Title: SCGB1D1, Secretoglobin family 1D member 1 in Homo sapiens [O95968]

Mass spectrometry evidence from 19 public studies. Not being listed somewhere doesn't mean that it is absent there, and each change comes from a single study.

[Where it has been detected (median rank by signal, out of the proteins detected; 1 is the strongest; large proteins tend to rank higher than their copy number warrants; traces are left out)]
• tear fluid	rank 9 of 1800 (9 studies, middle half 4 to 11)
• ocular surface	rank 9 of 1600 (1 study)
• tear fluid and conjunctival cells	rank 90 of 1100 (1 study)
• sputum	rank 440 of 960 (1 study)
• saliva	rank 580 of 860 (2 studies, 550 to 610)
• breast tumor	rank 2700 of 4100 (1 study)

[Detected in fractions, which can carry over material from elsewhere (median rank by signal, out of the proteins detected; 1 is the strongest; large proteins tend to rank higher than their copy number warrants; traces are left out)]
• MCF7 cells, extracellular vesicles	rank 590 of 2600 (1 study)

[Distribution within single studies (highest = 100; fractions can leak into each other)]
• DND-41 cells 100, 380 cells 17, TANOUE cells 15, HAL-01 cells 11, down to MOLT-13 cells 6

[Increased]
• microdissected parenchymal regions of pancreas from pancreatic ductal adenocarcinoma patients; neoplastic parenchyma vs histologically healthy acinar parenchyma: 4.9-fold (n=9)

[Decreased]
• tear fluid collected on Schirmer strips from human adults; Sjögren's syndrome dry eye vs healthy subjects: 10-fold (n=6)

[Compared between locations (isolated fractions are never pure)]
• Homo sapiens; PC3 vs 22RV1 cells, both vehicle controls in full medium: quantified only in 22RV1 control (n=2)